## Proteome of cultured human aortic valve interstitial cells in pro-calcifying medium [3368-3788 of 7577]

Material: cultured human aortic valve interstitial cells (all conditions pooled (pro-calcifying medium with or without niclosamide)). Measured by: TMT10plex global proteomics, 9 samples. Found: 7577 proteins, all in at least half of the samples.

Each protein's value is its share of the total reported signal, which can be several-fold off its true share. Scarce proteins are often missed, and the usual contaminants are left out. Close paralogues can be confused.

MTA1: 25 ppm; UBLCP1: 25 ppm; PDK2: 25 ppm; DHX57: 25 ppm; POLR3B: 25 ppm; NAGA: 25 ppm; ROBO1: 25 ppm; TRIM32: 25 ppm; PHIP: 25 ppm; DTNBP1: 25 ppm; ZFYVE16: 25 ppm.
MGAT2: 25 ppm; RHBDF2: 25 ppm; SRP19: 25 ppm; ITGA6: 25 ppm; SLC2A13: 25 ppm; MICALL1: 25 ppm; CASP3: 25 ppm; WDR12: 25 ppm; TRAPPC6B: 25 ppm; ISOC1: 24 ppm; TAOK3: 24 ppm.
WDR37: 24 ppm; FRMD8: 24 ppm; CDKN2AIP: 24 ppm; VASN: 24 ppm; TYMP: 24 ppm; CDC27: 24 ppm; GNL1: 24 ppm; HIP1R: 24 ppm; AP4E1: 24 ppm; SLC30A7: 24 ppm; FAM210A: 24 ppm.
DTD1: 24 ppm; MOB3A/MOB3B: 24 ppm; CYP2U1: 24 ppm; SEC14L2: 24 ppm; TPST1: 24 ppm; CNBP: 24 ppm; BLTP2: 24 ppm; OSBPL3: 24 ppm; HECTD4: 24 ppm; ENSA: 24 ppm; RNPS1: 24 ppm.
COX7A2: 24 ppm; TGFB2: 24 ppm; VPS13A: 24 ppm; IFT172: 24 ppm; PPP2R5D: 24 ppm; MRPL55: 24 ppm; NAP1L4: 24 ppm; MON2: 24 ppm; SH3D19: 24 ppm; CERCAM: 24 ppm; XAB2: 24 ppm.
YBX3: 24 ppm; GOLPH3: 24 ppm; CCDC50: 24 ppm; TFE3: 24 ppm; MRPL51: 24 ppm; RAB27B: 24 ppm; EIF2AK3: 24 ppm; EHBP1: 24 ppm; CETN2/CETN1: 24 ppm; LRRN4CL: 24 ppm; PALS1: 24 ppm.
SMIM20: 24 ppm; TATDN1: 24 ppm; LGALS8: 24 ppm; CPXM2: 24 ppm; HMGA2: 24 ppm; BAD: 24 ppm; NUP188: 24 ppm; VPS26C: 24 ppm; CDS2: 24 ppm; CDC42EP1: 24 ppm; ZNF622: 24 ppm.
VARS2: 24 ppm; CD200: 24 ppm; ADI1: 24 ppm; TMSB10: 24 ppm; EHD3: 24 ppm; EFEMP2: 24 ppm; ZNF598: 24 ppm; NSRP1: 24 ppm; TRIP4: 24 ppm; CCDC137: 24 ppm; CRNKL1: 24 ppm.
PELO: 24 ppm; FAF1: 24 ppm; KIAA0319L: 24 ppm; RRM2B: 24 ppm; VMA22: 24 ppm; MEPCE: 24 ppm; PLXND1: 24 ppm; TRIP10: 24 ppm; STAT5A: 24 ppm; TGFB1I1: 24 ppm; TPCN1: 24 ppm.
QPCTL: 24 ppm; SAMD9L: 23 ppm; VPS36: 23 ppm; EMSY: 23 ppm; GK/GK3: 23 ppm; FAT4: 23 ppm; PHYH: 23 ppm; USP8: 23 ppm; NMI: 23 ppm; RBM15B: 23 ppm; AHCTF1: 23 ppm.
CHMP2B: 23 ppm; UBE2O: 23 ppm; PCYT2: 23 ppm; ESF1: 23 ppm; NEK1: 23 ppm; ALDH16A1: 23 ppm; ZC2HC1A: 23 ppm; AIDA: 23 ppm; TRAPPC12: 23 ppm; MSI2: 23 ppm; ZC3HC1: 23 ppm.
PEF1: 23 ppm; PLD1: 23 ppm; ITPRIP: 23 ppm; SEMA3C: 23 ppm; EDC3: 23 ppm; HERC2: 23 ppm; MSMO1: 23 ppm; FAM20B: 23 ppm; INTS4: 23 ppm; APCS: 23 ppm; TOMM34: 23 ppm.
PMVK: 23 ppm; TIGAR: 23 ppm; LRRC8E: 23 ppm; DDX42: 23 ppm; CCNT1: 23 ppm; PHRF1: 23 ppm; LZTFL1: 23 ppm; ITGBL1: 23 ppm; DNAJC25: 23 ppm; SRGAP1: 23 ppm; SLC39A6: 23 ppm.
ARL15: 23 ppm; SPEN: 23 ppm; COG8: 23 ppm; AKR1B10: 23 ppm; SEPTIN10: 23 ppm; NRCAM: 23 ppm; SMNDC1: 23 ppm; PNO1: 23 ppm; MEST: 23 ppm; L3HYPDH: 23 ppm; SNX12: 23 ppm.
RIPOR1: 23 ppm; THOC5: 23 ppm; INTS11: 23 ppm; MDK: 23 ppm; DERA: 23 ppm; ANKRD18A/ANKRD18B: 22 ppm; ATL2: 22 ppm; PEX3: 22 ppm; RILPL1: 22 ppm; CADM1: 22 ppm; RBM19: 22 ppm.
DENND4C: 22 ppm; FDFT1: 22 ppm; COA5: 22 ppm; COMMD7: 22 ppm; NOP53: 22 ppm; JAG1: 22 ppm; NDFIP1: 22 ppm; PLEKHM2: 22 ppm; RAP1GDS1: 22 ppm; RMC1: 22 ppm; MARCHF5: 22 ppm.
TRIM5: 22 ppm; POMT2: 22 ppm; MPP1: 22 ppm; PDE12: 22 ppm; SMC2: 22 ppm; SCD5: 22 ppm; POLR1C: 22 ppm; TMA7: 22 ppm; YY1: 22 ppm; ANKZF1: 22 ppm; VIRMA: 22 ppm.
GIT1: 22 ppm; ARMC6: 22 ppm; BCAT1: 22 ppm; KIDINS220: 22 ppm; BCR: 22 ppm; SELENOM: 22 ppm; SMG1: 22 ppm; NCOR2: 22 ppm; CAAP1: 22 ppm; TGFB1: 22 ppm; COA6: 22 ppm.
ATAD1: 22 ppm; C6orf47: 22 ppm; DHX38: 22 ppm; URB1: 22 ppm; ANAPC1: 22 ppm; OBSL1: 22 ppm; DNASE1L1: 22 ppm; PPP6R3: 22 ppm; FAM234A: 22 ppm; UQCC1: 22 ppm; NUP35: 22 ppm.
TIMP1: 22 ppm; SLC38A9: 22 ppm; SMARCB1: 22 ppm; TBC1D23: 22 ppm; GET1: 22 ppm; KLC4: 22 ppm; INTS1: 22 ppm; MDN1: 22 ppm; MRPL35: 22 ppm; RAP2C: 22 ppm; POTEE/POTEI/POTEJ: 22 ppm.
HNRNPLL: 22 ppm; CYBC1: 22 ppm; AKAP8L: 22 ppm; ZDHHC3: 22 ppm; BAX: 22 ppm; SDF2: 21 ppm; MCM3AP: 21 ppm; SLC1A4: 21 ppm; ERCC5: 21 ppm; NUDCD1: 21 ppm; DDX31: 21 ppm.
TCAF1: 21 ppm; GATAD2B: 21 ppm; FAM120C: 21 ppm; VPS25: 21 ppm; MAST4: 21 ppm; KIF16B: 21 ppm; RPTOR: 21 ppm; NUDT4B/NUDT4: 21 ppm; STRIP1: 21 ppm; SCAF8: 21 ppm; KLC2: 21 ppm.
CDK5: 21 ppm; DIPK2A: 21 ppm; BYSL: 21 ppm; RICTOR: 21 ppm; ZC3H11A: 21 ppm; TMEM200A: 21 ppm; SNRPF: 21 ppm; PAFAH1B3: 21 ppm; TMEM209: 21 ppm; IGF1R: 21 ppm; UBE2Q1: 21 ppm.
DDX50: 21 ppm; FBXL20: 21 ppm; GSDME: 21 ppm; TKFC: 21 ppm; TOM1L2: 21 ppm; ARHGEF12: 21 ppm; TMEM104: 21 ppm; ASMTL: 21 ppm; SMC4: 21 ppm; NXF1: 21 ppm; UBQLN1: 21 ppm.
MTPN: 21 ppm; TCEA1: 21 ppm; CHAMP1: 21 ppm; NECTIN2: 21 ppm; FRMD6: 21 ppm; GMDS: 21 ppm; SPTLC2: 21 ppm; SQLE: 21 ppm; MTPAP: 21 ppm; STX2: 21 ppm; MRPL22: 21 ppm.
PGP: 21 ppm; ADAMTS1: 21 ppm; RALGAPB: 21 ppm; SMC5: 21 ppm; ARHGDIB: 21 ppm; ANO8: 21 ppm; PSME4: 21 ppm; MICOS10: 21 ppm; GMPPB: 21 ppm; NBN: 21 ppm; PTDSS2: 21 ppm.
GMPS: 21 ppm; RYR2: 21 ppm; MARK2: 21 ppm; NDUFAF3: 21 ppm; RAC2: 21 ppm; CNPY4: 20 ppm; NTRK2: 20 ppm; CHD1: 20 ppm; WDR26: 20 ppm; TMOD2: 20 ppm; SMAP1: 20 ppm.
RAB5B: 20 ppm; BRD3: 20 ppm; PPM1F: 20 ppm; AGO1: 20 ppm; LOXL1: 20 ppm; SOD3: 20 ppm; COG6: 20 ppm; ECHDC3: 20 ppm; KCNMA1: 20 ppm; DOLPP1: 20 ppm; SEPTIN8: 20 ppm.
HNMT: 20 ppm; TSTD1: 20 ppm; GTF2A2: 20 ppm; NUP37: 20 ppm; THOC3: 20 ppm; DNTTIP2: 20 ppm; HACL1: 20 ppm; SIN3A: 20 ppm; NCS1: 20 ppm; TMEM237: 20 ppm; NMNAT1: 20 ppm.
PPID: 20 ppm; POGZ: 20 ppm; NT5DC3: 20 ppm; TMEM87B: 20 ppm; MYO10: 20 ppm; VPS51: 20 ppm; OSBPL5: 20 ppm; ARFGEF1: 20 ppm; TBC1D10B: 20 ppm; CERS5: 20 ppm; IGF2BP2: 20 ppm.
NOP9: 20 ppm; ATP6V1F: 20 ppm; CASP4: 20 ppm; SEC11C: 20 ppm; NDUFA3: 20 ppm; TIMM21: 20 ppm; MAT2B: 20 ppm; BAG5: 20 ppm; MBD1: 20 ppm; PTPMT1: 20 ppm; DNAAF10: 20 ppm.
GTPBP6: 20 ppm; RPP38: 20 ppm; UBN1: 20 ppm; HSD11B1: 20 ppm; MVD: 20 ppm; SMTN: 20 ppm; ZDHHC5: 20 ppm; SLC11A2: 20 ppm; MAP7D3: 20 ppm; RANBP6: 20 ppm; SF3B4: 20 ppm.
UAP1L1: 20 ppm; ABI2: 20 ppm; MDFIC: 20 ppm; ARID1B: 20 ppm; DCTN6: 20 ppm; SPG11: 20 ppm; CLASP2: 20 ppm; TTC13: 20 ppm; ARL6IP6: 20 ppm; UCHL3: 20 ppm; TFB2M: 20 ppm.
TTC7B: 20 ppm; ALDH1L1: 20 ppm; FAM177A1: 20 ppm; NUDT12: 20 ppm; DOCK11: 20 ppm; IMP4: 20 ppm; TIGD1: 20 ppm; PHKB: 20 ppm; SLC4A1AP: 20 ppm; POP7: 20 ppm; NCBP2: 19 ppm.
CSNK1E: 19 ppm; EIPR1: 19 ppm; UTP25: 19 ppm; BLOC1S3: 19 ppm; THUMPD1: 19 ppm; BOLA2: 19 ppm; NCDN: 19 ppm; PDSS2: 19 ppm; PKP2: 19 ppm; MMS19: 19 ppm; TGFBR2: 19 ppm.
DAPK3: 19 ppm; IFT140: 19 ppm; ARHGEF11: 19 ppm; SNX33: 19 ppm; ARID2: 19 ppm; DPY19L1: 19 ppm; IRF2BP2: 19 ppm; LYST: 19 ppm; HMG20A: 19 ppm; TBC1D10A: 19 ppm; SLC9A6: 19 ppm.
TRAM1: 19 ppm; REEP4: 19 ppm; NAA25: 19 ppm; COPS7B: 19 ppm; PTDSS1: 19 ppm; FBLN5: 19 ppm; SERAC1: 19 ppm; C11orf98: 19 ppm; KMT2C: 19 ppm; BLTP1: 19 ppm; IAH1: 19 ppm.
IFT81: 19 ppm; PRKCD: 19 ppm; SMC6: 19 ppm; PAMR1: 19 ppm; F3: 19 ppm; DCPS: 19 ppm; PIP4P1: 19 ppm; HSPBP1: 19 ppm; HINT3: 19 ppm; PIK3C3: 19 ppm; MCM2: 19 ppm.
AIP: 19 ppm; SLC66A3: 19 ppm; ANGPTL2: 19 ppm.